# Drosophila melanogaster RpL24-like Probable ribosome biogenesis protein RLP24

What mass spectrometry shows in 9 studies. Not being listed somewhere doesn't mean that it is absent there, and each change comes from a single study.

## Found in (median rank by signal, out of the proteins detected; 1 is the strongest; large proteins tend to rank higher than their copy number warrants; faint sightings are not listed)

* prepupa — rank 2800 of 6900 (1 study)
* testis — rank 3500 of 5700 (1 study)

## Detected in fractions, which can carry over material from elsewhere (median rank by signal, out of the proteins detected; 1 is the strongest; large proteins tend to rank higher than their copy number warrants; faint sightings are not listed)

* ovarian somatic cells, chromatin — rank 180 of 690 (1 study)
* L2-4 cells, final pellet — rank 430 of 3300 (1 study)
* embryo, nucleus — rank 570 of 3600 (1 study)
* embryo, nuclear matrix — rank 340 of 1300 (1 study)
* Kc167 cells, nucleus — rank 920 of 3600 (1 study)

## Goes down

* P. entomophila infection (6 h) vs uninfected [dissected guts of adult male Drosophila melanogaster]: 1.5x (n=5)
* Piwi knockdown vs EGFP control knockdown [chromatin-enriched fraction of Drosophila ovarian somatic cells (OSCs)]: 1.8x (n=3)

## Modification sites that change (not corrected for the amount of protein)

* K125 SUMOylation (diGly remnant on lysine) (Q9VGN9): 6xHis-SUMO-TR pull-down vs wild-type control pull-down [ovaries of adult Drosophila melanogaster, Ni-affinity purified and K-GG enriched]: quantified only in His-SUMO (n=3)